## HTH-type transcriptional regulator IlvY (ilvY), Escherichia coli [P05827]

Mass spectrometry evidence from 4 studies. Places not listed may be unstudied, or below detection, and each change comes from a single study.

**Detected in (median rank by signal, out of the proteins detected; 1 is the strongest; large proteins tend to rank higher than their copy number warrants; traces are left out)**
• biofilm [no. 1500 of 2500 (1 study)]
• cultured cells (Escherichia coli with Escherichia virus T7) [no. 1900 of 2700 (1 study)]

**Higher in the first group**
• exponential phase vs lag phase [Escherichia coli K-12 DH5α cells grown in M9LB medium]: 1.3× (n=3)

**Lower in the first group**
• hfq deletion vs wild type [Escherichia coli K-12 MG1655 cells grown in Gutnick minimal medium and nitrogen-starved for 24 h]: 1.3× (n=3)